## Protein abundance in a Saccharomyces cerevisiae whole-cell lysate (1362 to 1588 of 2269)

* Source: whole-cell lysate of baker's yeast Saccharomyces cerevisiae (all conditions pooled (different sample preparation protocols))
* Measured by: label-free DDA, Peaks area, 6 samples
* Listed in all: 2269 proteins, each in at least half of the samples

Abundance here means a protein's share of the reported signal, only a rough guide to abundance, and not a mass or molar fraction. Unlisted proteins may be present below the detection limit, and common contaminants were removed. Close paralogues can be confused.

| gene | protein id | protein | amount (ppm) | seen in |
| --- | --- | --- | --- | --- |
| YMR178W | Q03219 | Uncharacterized protein YMR178W | 13 | 5/6 |
| MCM6 | P53091 | DNA replication licensing factor MCM6 | 13 | 6/6 |
| RTN2 | Q12443 | Reticulon-like protein 2 | 13 | 6/6 |
| PTH2 | P34222 | Peptidyl-tRNA hydrolase 2 | 13 | 6/6 |
| MRP20 | P32387 | Large ribosomal subunit protein uL23m | 13 | 4/6 |
| RPA34 | P47006 | DNA-directed RNA polymerase I subunit RPA34 | 12 | 6/6 |
| GSH1 | P32477 | Glutamate--cysteine ligase | 12 | 6/6 |
| TYR1 | P20049 | Prephenate dehydrogenase [NADP(+)] | 12 | 6/6 |
| GET2 | P40056 | Golgi to ER traffic protein 2 | 12 | 6/6 |
| MRPL38 | P35996 | Large ribosomal subunit protein uL14m | 12 | 6/6 |
| COX20 | Q04935 | Cytochrome c oxidase assembly protein COX20, mitochondrial | 12 | 5/6 |
| IMP2' | P32351 | Sugar utilization regulatory protein IMP2 | 12 | 4/6 |
| DAP1 | Q12091 | Damage response protein 1 | 12 | 5/6 |
| CKA1 | P15790 | Casein kinase II subunit alpha | 12 | 6/6 |
| MDE1 | P47095 | Methylthioribulose-1-phosphate dehydratase | 12 | 6/6 |
| GLO2 | Q05584 | Hydroxyacylglutathione hydrolase, cytoplasmic isozyme | 12 | 6/6 |
| ECM31 | P38122 | 3-methyl-2-oxobutanoate hydroxymethyltransferase | 12 | 6/6 |
| CEG1 | Q01159 | mRNA-capping enzyme subunit alpha | 12 | 6/6 |
| CNB1 | P25296 | Calcineurin subunit B | 12 | 6/6 |
| DUT1 | P33317 | Deoxyuridine 5'-triphosphate nucleotidohydrolase | 12 | 4/6 |
| FET5 | P43561 | Iron transport multicopper oxidase FET5 | 12 | 5/6 |
| TMA108 | P40462 | Protein TMA108 | 12 | 6/6 |
| NOP6 | Q07623 | Nucleolar protein 6 | 12 | 6/6 |
| SEC66 | P33754 | Translocation protein SEC66 | 12 | 6/6 |
| MRPS28 | P21771 | Small ribosomal subunit protein uS15m | 12 | 6/6 |
| PTM1 | P32857 | Membrane protein PTM1 | 12 | 5/6 |
| GCN3 | P14741 | Translation initiation factor eIF2B subunit alpha | 12 | 6/6 |
| NDC1 | P32500 | Nucleoporin NDC1 | 12 | 5/6 |
| FBP1 | P09201 | Fructose-1,6-bisphosphatase | 12 | 6/6 |
| NDE2 | Q07500 | External NADH-ubiquinone oxidoreductase 2, mitochondrial | 12 | 6/6 |
| PSG1 | P36081 | PMA1 stabilization in the Golgi protein 1 | 12 | 6/6 |
| YGL082W | P53155 | Uncharacterized protein YGL082W | 12 | 6/6 |
| SEH1 | P53011 | Nucleoporin SEH1 | 12 | 5/6 |
| IST2 | P38250 | Increased sodium tolerance protein 2 | 12 | 6/6 |
| FAP7 | Q12055 | Adenylate kinase isoenzyme 6 homolog FAP7 | 12 | 6/6 |
| TCB1 | Q12466 | Tricalbin-1 | 12 | 6/6 |
| UTP18 | P40362 | U3 small nucleolar RNA-associated protein 18 | 11 | 5/6 |
| YML079W | Q03629 | Uncharacterized protein YML079W | 11 | 6/6 |
| MRPL50 | P53724 | Large ribosomal subunit protein bL9m | 11 | 6/6 |
| RAP1 | P11938 | DNA-binding protein RAP1 | 11 | 6/6 |
| CSE1 | P33307 | Importin alpha re-exporter | 11 | 6/6 |
| FMP40 | Q08968 | Protein adenylyltransferase SelO, mitochondrial | 11 | 6/6 |
| MET8 | P15807 | Siroheme biosynthesis protein MET8 | 11 | 6/6 |
| MRPL28 | P36527 | Large ribosomal subunit protein mL40 | 11 | 6/6 |
| YOR131C | Q12486 | Uncharacterized hydrolase YOR131C | 11 | 6/6 |
| PEX19 | Q07418 | Peroxisomal membrane protein import receptor PEX19 | 11 | 6/6 |
| RRP3 | P38712 | ATP-dependent rRNA helicase RRP3 | 11 | 6/6 |
| PUS1 | Q12211 | tRNA pseudouridine synthase 1 | 11 | 6/6 |
| CAF16 | P43569 | CCR4-associated factor 16 | 11 | 6/6 |
| BEM2 | P39960 | GTPase-activating protein BEM2/IPL2 | 11 | 6/6 |
| MGM1 | P32266 | Dynamin-like GTPase MGM1, mitochondrial | 11 | 6/6 |
| MET16 | P18408 | Phosphoadenosine phosphosulfate reductase | 11 | 6/6 |
| AFG3 | P39925 | Mitochondrial inner membrane m-AAA protease component YTA10 | 11 | 6/6 |
| GLY1 | P37303 | Low specificity L-threonine aldolase | 11 | 6/6 |
| ABZ1 | P37254 | Aminodeoxychorismate synthase | 11 | 6/6 |
| MCY1 | P53206 | Putative mitochondrial cysteine synthase | 11 | 6/6 |
| UTP10 | P42945 | U3 small nucleolar RNA-associated protein 10 | 11 | 6/6 |
| HHO1 | P53551 | Histone H1 | 11 | 5/6 |
| IAH1 | P41734 | Isoamyl acetate-hydrolyzing esterase | 11 | 6/6 |
| ERG24 | P32462 | Delta(14)-sterol reductase ERG24 | 11 | 6/6 |
| UIP4 | Q08926 | ULP1-interacting protein 4 | 11 | 5/6 |
| MRPL33 | P20084 | Large ribosomal subunit protein uL30m | 11 | 6/6 |
| CCC1 | P47818 | Protein CCC1 | 11 | 6/6 |
| HRK1 | Q08732 | Serine/threonine-protein kinase HRK1 | 11 | 5/6 |
| YSC83 | P32792 | UPF0744 protein YSC83 | 11 | 6/6 |
| BRO1 | P48582 | Vacuolar-sorting protein BRO1 | 11 | 6/6 |
| OST1 | P41543 | Dolichyl-diphosphooligosaccharide--protein glycosyltransferase subunit 1 | 11 | 6/6 |
| REB1 | P21538 | DNA-binding protein REB1 | 11 | 6/6 |
| RSM24 | Q03976 | Small ribosomal subunit protein mS35 | 11 | 6/6 |
| VPS60 | Q03390 | Vacuolar protein-sorting-associated protein 60 | 11 | 6/6 |
| IKI3 | Q06706 | Elongator complex protein 1 | 11 | 6/6 |
| NUP57 | P48837 | Nucleoporin NUP57 | 11 | 5/6 |
| GCD2 | P12754 | Translation initiation factor eIF2B subunit delta | 10 | 6/6 |
| KTR3 | P38130 | Probable mannosyltransferase KTR3 | 10 | 5/6 |
| FMP45 | Q07651 | SUR7 family protein FMP45 | 10 | 6/6 |
| TCB3 | Q03640 | Tricalbin-3 | 10 | 6/6 |
| YIL002W-A | Q3E7Z5 | Uncharacterized protein YIL002W-A | 10 | 6/6 |
| VPS13 | Q07878 | Intermembrane lipid transfer protein VPS13 | 10 | 6/6 |
| NUP133 | P36161 | Nucleoporin NUP133 | 10 | 6/6 |
| APN1 | P22936 | Apurinic-apyrimidinic endonuclease 1 | 10 | 6/6 |
| ENP1 | P38333 | Essential nuclear protein 1 | 10 | 6/6 |
| APL4 | Q12028 | AP-1 complex subunit gamma-1 | 10 | 6/6 |
| SSQ1 | Q05931 | Iron-sulfur cluster biogenesis chaperone, mitochondrial | 10 | 6/6 |
| SRP14 | P38985 | Signal recognition particle subunit SRP14 | 10 | 6/6 |
| ETT1 | Q08421 | Enhancer of translation termination 1 | 10 | 6/6 |
| PRP19 | P32523 | Pre-mRNA-processing factor 19 | 10 | 6/6 |
| VRP1 | P37370 | Verprolin | 10 | 5/6 |
| MNN2 | P38069 | Alpha-1,2-mannosyltransferase MNN2 | 10 | 6/6 |
| RAD51 | P25454 | DNA repair protein RAD51 | 10 | 6/6 |
| MDN1 | Q12019 | Midasin | 10 | 6/6 |
| PUF6 | Q04373 | Pumilio homology domain family member 6 | 10 | 5/6 |
| RRP15 | Q06511 | Ribosomal RNA-processing protein 15 | 10 | 6/6 |
| NUP100 | Q02629 | Nucleoporin NUP100/NSP100 | 10 | 5/6 |
| IKI1 | P38874 | Elongator complex protein 5 | 10 | 5/6 |
| DOA1 | P36037 | Protein DOA1 | 10 | 6/6 |
| NAN1 | Q02931 | NET1-associated nuclear protein 1 | 9.9 | 6/6 |
| ABF1 | P14164 | ARS-binding factor 1 | 9.9 | 6/6 |
| DOT5 | P40553 | Peroxiredoxin DOT5 | 9.9 | 6/6 |
| BPL1 | P48445 | Biotin--protein ligase | 9.9 | 6/6 |
| MNN5 | P46982 | Alpha-1,2-mannosyltransferase MNN5 | 9.9 | 6/6 |
| VPS29 | P38759 | Vacuolar protein sorting-associated protein 29 | 9.8 | 6/6 |
| PET191 | Q02772 | Mitochondrial protein PET191 | 9.8 | 6/6 |
| BET1 | P22804 | Protein transport protein BET1 | 9.8 | 6/6 |
| LSG1 | P53145 | Large subunit GTPase 1 | 9.8 | 6/6 |
| RRS1 | Q08746 | Regulator of ribosome biosynthesis | 9.8 | 6/6 |
| MET7 | Q08645 | Folylpolyglutamate synthase | 9.8 | 6/6 |
| RMT2 | Q03305 | Protein arginine N-methyltransferase 2 | 9.7 | 6/6 |
| NPA3 | P47122 | GPN-loop GTPase 1 | 9.7 | 6/6 |
| COX17 | Q12287 | Cytochrome c oxidase copper chaperone | 9.7 | 6/6 |
| NAM9 | P27929 | Small ribosomal subunit protein uS4m | 9.7 | 6/6 |
| RRP1 | P35178 | Ribosomal RNA-processing protein 1 | 9.7 | 5/6 |
| MGR1 | P25573 | Mitochondrial inner membrane i-AAA protease supercomplex subunit MGR1 | 9.6 | 6/6 |
| SDH5 | Q08230 | Succinate dehydrogenase assembly factor 2, mitochondrial | 9.6 | 6/6 |
| YCH1 | P42937 | CDC25-like phosphatase YCH1 | 9.6 | 6/6 |
| MRPL22 | P53881 | Large ribosomal subunit protein uL22m | 9.6 | 6/6 |
| YBR241C | P38142 | Probable metabolite transport protein YBR241C | 9.6 | 6/6 |
| MPD2 | Q99316 | Protein disulfide isomerase MPD2 | 9.6 | 6/6 |
| BDF1 | P35817 | Bromodomain-containing factor 1 | 9.6 | 6/6 |
| SFA1 | P32771 | S-(hydroxymethyl)glutathione dehydrogenase | 9.6 | 6/6 |
| UBX4 | P54730 | UBX domain-containing protein 4 | 9.6 | 5/6 |
| ENT5 | Q03769 | Epsin-5 | 9.5 | 6/6 |
| SOL1 | P50278 | 6-phosphogluconolactonase-like protein 1 | 9.5 | 6/6 |
| ERG7 | P38604 | Lanosterol synthase ERG7 | 9.5 | 6/6 |
| ASF1 | P32447 | Histone chaperone ASF1 | 9.5 | 6/6 |
| AIM6 | Q07716 | Altered inheritance of mitochondria protein 6 | 9.5 | 5/6 |
| CNA1 | P23287 | Serine/threonine-protein phosphatase 2B catalytic subunit A1 | 9.5 | 5/6 |
| HSP30 | P25619 | 30 kDa heat shock protein | 9.5 | 6/6 |
| NET1 | P47035 | Nucleolar protein NET1 | 9.4 | 6/6 |
| CMC2 | Q3E7A4 | COX assembly mitochondrial protein 2 | 9.4 | 5/6 |
| MDL2 | P33311 | ATP-dependent permease MDL2, mitochondrial | 9.4 | 6/6 |
| PIN3 | Q06449 | [PSI+] inducibility protein 3 | 9.3 | 6/6 |
| RPB10 | P22139 | DNA-directed RNA polymerases I, II, and III subunit RPABC5 | 9.3 | 5/6 |
| PBR1 | P53878 | Uncharacterized oxidoreductase YNL181W | 9.3 | 6/6 |
| RFC4 | P40339 | Replication factor C subunit 4 | 9.3 | 6/6 |
| APL2 | P36000 | AP-1 complex subunit beta-1 | 9.3 | 6/6 |
| HXT3 | P32466 | Low-affinity glucose transporter HXT3 | 9.2 | 6/6 |
| HPA3 | P39979 | D-amino-acid N-acetyltransferase HPA3 | 9.2 | 6/6 |
| REP2 | P03872 | Partitioning protein REP2 | 9.2 | 6/6 |
| MPC3 | P53311 | Mitochondrial pyruvate carrier 3 | 9.1 | 6/6 |
| TAE1 | P38340 | Alpha N-terminal protein methyltransferase 1 | 9.1 | 5/6 |
| MRS6 | P32864 | Rab proteins geranylgeranyltransferase component A | 9.1 | 6/6 |
| PWP1 | P21304 | Periodic tryptophan protein 1 | 9.1 | 5/6 |
| ARE2 | P53629 | Sterol O-acyltransferase 2 | 9.1 | 5/6 |
| PEX14 | P53112 | Peroxisomal membrane protein PEX14 | 9.1 | 6/6 |
| SRO9 | P25567 | RNA-binding protein SRO9 | 9.1 | 6/6 |
| TSA2 | Q04120 | Peroxiredoxin TSA2 | 9 | 6/6 |
| YNR040W | P53736 | Uncharacterized protein YNR040W | 9 | 6/6 |
| SKI8 | Q02793 | Antiviral protein SKI8 | 9 | 5/6 |
| EMW1 | P42842 | Essential for maintenance of the cell wall protein 1 | 9 | 6/6 |
| YDR476C | Q03362 | Uncharacterized protein YDR476C | 9 | 6/6 |
| MRP51 | Q02950 | Small ribosomal subunit protein bS1m | 8.9 | 6/6 |
| CGI121 | Q03705 | EKC/KEOPS complex subunit CGI121 | 8.9 | 6/6 |
| SLA1 | P32790 | Actin cytoskeleton-regulatory complex protein SLA1 | 8.9 | 6/6 |
| IML2 | P47031 | Inclusion body clearance protein IML2 | 8.9 | 6/6 |
| ARP9 | Q05123 | Actin-like protein ARP9 | 8.9 | 6/6 |
| TFB6 | Q08816 | General transcription and DNA repair factor IIH subunit TFB6 | 8.9 | 6/6 |
| CDC1 | P40986 | Cell division control protein 1 | 8.8 | 5/6 |
| SLT2 | Q00772 | Mitogen-activated protein kinase SLT2/MPK1 | 8.8 | 6/6 |
| RBG1 | P39729 | Ribosome-interacting GTPase 1 | 8.8 | 6/6 |
| SEC12 | P11655 | Guanine nucleotide-exchange factor SEC12 | 8.8 | 5/6 |
| PPH21 | P23594 | Serine/threonine-protein phosphatase PP2A-1 catalytic subunit | 8.8 | 6/6 |
| YDR248C | Q03786 | Probable gluconokinase | 8.7 | 5/6 |
| MOG1 | P47123 | Nuclear import protein MOG1 | 8.7 | 5/6 |
| TAF2 | P23255 | Transcription initiation factor TFIID subunit 2 | 8.7 | 5/6 |
| SER2 | P42941 | Phosphoserine phosphatase | 8.6 | 4/6 |
| PPH22 | P23595 | Serine/threonine-protein phosphatase PP2A-2 catalytic subunit | 8.6 | 6/6 |
| MRPL6 | P32904 | Large ribosomal subunit protein uL6m | 8.6 | 6/6 |
| BMS1 | Q08965 | Ribosome biogenesis protein BMS1 | 8.6 | 5/6 |
| YCF1 | P39109 | Metal resistance protein YCF1 | 8.6 | 6/6 |
| SCD6 | P45978 | Protein SCD6 | 8.6 | 6/6 |
| RIA1 | P53893 | Ribosome assembly protein 1 | 8.6 | 5/6 |
| STH1 | P32597 | Nuclear protein STH1/NPS1 | 8.6 | 6/6 |
| NMT1 | P14743 | Glycylpeptide N-tetradecanoyltransferase | 8.6 | 6/6 |
| ERG8 | P24521 | Phosphomevalonate kinase | 8.5 | 6/6 |
| URB1 | P34241 | Nucleolar pre-ribosomal-associated protein 1 | 8.5 | 6/6 |
| STE20 | Q03497 | Serine/threonine-protein kinase STE20 | 8.4 | 5/6 |
| GSY1 | P23337 | Glycogen [starch] synthase isoform 1 | 8.4 | 6/6 |
| KAP120 | Q02932 | Importin beta-like protein KAP120 | 8.4 | 6/6 |
| GON7 | P46984 | EKC/KEOPS complex subunit GON7 | 8.4 | 5/6 |
| SQT1 | P35184 | Ribosome assembly protein SQT1 | 8.4 | 6/6 |
| SPT15 | P13393 | TATA-box-binding protein | 8.3 | 6/6 |
| MXR2 | P25566 | Peptide methionine sulfoxide reductase 2 | 8.3 | 5/6 |
| HPM1 | P40481 | Histidine protein methyltransferase 1 | 8.3 | 5/6 |
| YMR074C | Q04773 | Uncharacterized protein YMR074C | 8.3 | 6/6 |
| PPM1 | Q04081 | Leucine carboxyl methyltransferase 1 | 8.3 | 6/6 |
| TPS3 | P38426 | Trehalose synthase complex regulatory subunit TPS3 | 8.3 | 6/6 |
| SNL1 | P40548 | HSP70 co-chaperone SNL1 | 8.3 | 6/6 |
| SDC1 | Q03323 | COMPASS component SDC1 | 8.2 | 6/6 |
| PAC10 | P48363 | Prefoldin subunit 3 | 8.2 | 4/6 |
| LPX1 | Q12405 | Peroxisomal membrane protein LPX1 | 8.2 | 6/6 |
| RIO2 | P40160 | Serine/threonine-protein kinase RIO2 | 8.2 | 6/6 |
| NOP13 | P53883 | Nucleolar protein 13 | 8.2 | 6/6 |
| ELP6 | Q04868 | Elongator complex protein 6 | 8.2 | 6/6 |
| BCP1 | Q06338 | Protein BCP1 | 8.2 | 6/6 |
| MET12 | P46151 | Methylenetetrahydrofolate reductase 1 | 8.1 | 5/6 |
| PAR32 | Q12515 | Protein PAR32 | 8.1 | 6/6 |
| CDC21 | P06785 | Thymidylate synthase | 8.1 | 5/6 |
| PPT1 | P53043 | Serine/threonine-protein phosphatase T | 8.1 | 4/6 |
| NUP120 | P35729 | Nucleoporin NUP120 | 8.1 | 6/6 |
| YBT1 | P32386 | ATP-dependent bile acid permease | 8.1 | 6/6 |
| ISW1 | P38144 | ISWI chromatin-remodeling complex ATPase ISW1 | 8 | 6/6 |
| MPC1 | P53157 | Mitochondrial pyruvate carrier 1 | 8 | 6/6 |
| PAM18 | Q07914 | Mitochondrial import inner membrane translocase subunit TIM14 | 8 | 5/6 |
| TVP18 | Q04767 | Golgi apparatus membrane protein TVP18 | 8 | 4/6 |
| VPS4 | P52917 | Vacuolar protein sorting-associated protein 4 | 8 | 6/6 |
| LEU9 | Q12166 | 2-isopropylmalate synthase 2, mitochondrial | 8 | 6/6 |
| SCW10 | Q04951 | Probable family 17 glucosidase SCW10 | 8 | 6/6 |
| GPI16 | P38875 | GPI transamidase component GPI16 | 8 | 5/6 |
| OXP1 | P28273 | 5-oxoprolinase | 7.9 | 6/6 |
| EDC3 | P39998 | Enhancer of mRNA-decapping protein 3 | 7.9 | 6/6 |
| YMR090W | Q04304 | UPF0659 protein YMR090W | 7.9 | 6/6 |
| URE2 | P23202 | Transcriptional regulator URE2 | 7.9 | 6/6 |
| STT3 | P39007 | Dolichyl-diphosphooligosaccharide--protein glycosyltransferase subunit STT3 | 7.8 | 6/6 |
| YNL115C | P53925 | Uncharacterized vacuolar membrane protein YNL115C | 7.8 | 6/6 |
| CMP2 | P14747 | Serine/threonine-protein phosphatase 2B catalytic subunit A2 | 7.8 | 6/6 |
| RFC1 | P38630 | Replication factor C subunit 1 | 7.8 | 6/6 |
| DPH1 | P40487 | 2-(3-amino-3-carboxypropyl)histidine synthase subunit 1 | 7.7 | 6/6 |
| SIL1 | Q08199 | Nucleotide exchange factor SIL1 | 7.7 | 6/6 |
| NOP12 | Q08208 | Nucleolar protein 12 | 7.7 | 6/6 |
| YER010C | P40011 | 4-hydroxy-4-methyl-2-oxoglutarate aldolase | 7.7 | 6/6 |
| DIM1 | P41819 | Dimethyladenosine transferase | 7.7 | 6/6 |
| RAD27 | P26793 | Flap endonuclease 1 | 7.7 | 6/6 |
| ALG12 | P53730 | Dol-P-Man:Man(7)GlcNAc(2)-PP-Dol alpha-1,6-mannosyltransferase | 7.7 | 6/6 |
| TAF12 | Q03761 | SAGA complex/transcription factor TFIID complex subunit TAF12 | 7.7 | 6/6 |
| RPB11 | P38902 | DNA-directed RNA polymerase II subunit RPB11 | 7.7 | 4/6 |
| RRP40 | Q08285 | Exosome complex component RRP40 | 7.7 | 5/6 |
| SUB1 | P54000 | RNA polymerase II transcriptional coactivator SUB1 | 7.6 | 6/6 |